## Hmmr (Hyaluronan-mediated motility receptor) in Rattus norvegicus

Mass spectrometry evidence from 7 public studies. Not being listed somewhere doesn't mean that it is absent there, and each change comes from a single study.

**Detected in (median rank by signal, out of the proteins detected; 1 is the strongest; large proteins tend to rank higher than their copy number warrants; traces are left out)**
* R28 cells  no. 1200 of 4200 (1 study)
* INS-1 832/13 cells  no. 1600 of 3200 (1 study)
* primitive heart tube  no. 2400 of 7100 (1 study)
* heart primordium  no. 2500 of 7200 (1 study)
* spermatocytes  no. 2400 of 4300 (1 study)
* INS-1E cells  no. 3700 of 10000 (1 study)
* Sertoli cells  no. 2800 of 4400 (1 study)

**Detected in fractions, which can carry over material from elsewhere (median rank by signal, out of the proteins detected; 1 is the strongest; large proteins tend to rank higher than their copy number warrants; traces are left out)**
* INS-1E cells, membranes  no. 2300 of 9300 (1 study)

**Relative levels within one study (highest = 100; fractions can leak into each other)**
* fractions of INS-1E cells: membranes 100, whole 54, nucleus 43, cytoplasm 38

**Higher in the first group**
* 3D spheroid culture vs 2D monolayer culture [primary cells from DMBA-induced mammary tumours of female Wistar rats, expanded in culture]: 1.7-fold (n=5)

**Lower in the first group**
* palmitate 0.4 mM (24 h) vs untreated [rat INS-1E insulinoma cells]: 1.5-fold (n=2)

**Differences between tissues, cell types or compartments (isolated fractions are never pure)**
* cytoplasm vs total lysate [Rattus norvegicus INS-1E cells]: 1.8-fold lower (n=3)
* membrane fraction vs total lysate [Rattus norvegicus INS-1E cells]: 1.5-fold higher (n=3)